SEMA3E, Semaphorin-3E in Homo sapiens [O15041]

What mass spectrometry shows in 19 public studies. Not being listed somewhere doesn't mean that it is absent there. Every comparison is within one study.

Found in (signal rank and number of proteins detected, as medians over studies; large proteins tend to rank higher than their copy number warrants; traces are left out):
vitreous humor	#380 of 640 (1 study)
inner annulus fibrosus	#500 of 970 (1 study)
outer annulus fibrosus	#760 of 1500 (1 study)
nucleus pulposus	#570 of 830 (1 study)
NP/inner annulus fibrosus	#620 of 990 (1 study)
tear fluid	#1200 of 2400 (3 studies, 650 to 1700)
TT cells	#4400 of 8100 (1 study)
hESC-derived organoids	#4300 of 7200 (1 study)
LP-1 cells	#5700 of 8100 (1 study)

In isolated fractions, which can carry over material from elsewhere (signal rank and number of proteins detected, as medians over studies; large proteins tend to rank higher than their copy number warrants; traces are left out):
HEK293 cells, culture medium	#150 of 1300 (1 study)
J82 cells, extracellular matrix	#120 of 430 (1 study)
T24 cells, extracellular matrix	#200 of 880 (1 study)
PANC-1 cells, culture medium	#280 of 1200 (1 study)
MDA-MB-468 cells, culture medium	#400 of 2400 (1 study)

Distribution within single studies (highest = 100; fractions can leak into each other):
TT cells 100, COR-L24 cells 5
NCI-H1437 cells culture medium 100, NCI-H1975 cells culture medium 55, NCI-H23 cells culture medium 7

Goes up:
alpha variant SARS-CoV-2 (7 days) vs not infected, in human Calu-3 lung adenocarcinoma cells: 1.3-fold (n=3)
differentiated glioma cells vs glioma stem-like cells, in conditioned medium of patient-derived human glioblastoma cell lines MGG4, MGG6 and MGG8: quantified only in differentiated cells (n=3)
day 17 of differentiation vs day 0, in human induced pluripotent stem cells differentiated into keratinocytes in culture: quantified only in Day 17 (n=5)
day 4 of differentiation vs day 0 iPSCs, in human Ff-I01 iPSCs differentiated into hepatocyte-like cells in 2D culture: 8.8-fold (n=2)
day 7 of differentiation vs day 0 iPSCs, in human Ff-I01 iPSCs differentiated into hepatocyte-like cells in 2D culture: 12-fold (n=3)
day 9 of differentiation vs day 0 iPSCs, in human Ff-I01 iPSCs differentiated into hepatocyte-like cells in 2D culture: 6.5-fold (n=3)
day 11 of differentiation vs day 0 iPSCs, in human Ff-I01 iPSCs differentiated into hepatocyte-like cells in 2D culture: 5.2-fold (n=3); this study has 3 more such comparisons
TA shRNA knockdown vs no knockdown, both with doxycycline for 9 days, in human WaGa Merkel cell carcinoma cells: 2.1-fold (n=3)

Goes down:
erdafitinib-resistant vs parental, in human JMSU1 bladder cancer cells: 2.4-fold (n=3)